Title: Candida albicans VMA4, H(+)-transporting V1 sector ATPase subunit E

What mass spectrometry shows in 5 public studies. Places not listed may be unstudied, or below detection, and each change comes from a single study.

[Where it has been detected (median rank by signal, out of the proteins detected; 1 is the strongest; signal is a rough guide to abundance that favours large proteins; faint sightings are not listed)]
cultured cells — no. 480 of 3600 (3 studies, 350 to 840)
bone marrow-derived macrophages (Mus musculus with Candida albicans) — no. 1300 of 9300 (1 study)

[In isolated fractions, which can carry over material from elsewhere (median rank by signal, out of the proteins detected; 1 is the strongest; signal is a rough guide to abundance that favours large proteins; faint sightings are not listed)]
cultured cells, mitochondria — no. 320 of 2000 (1 study)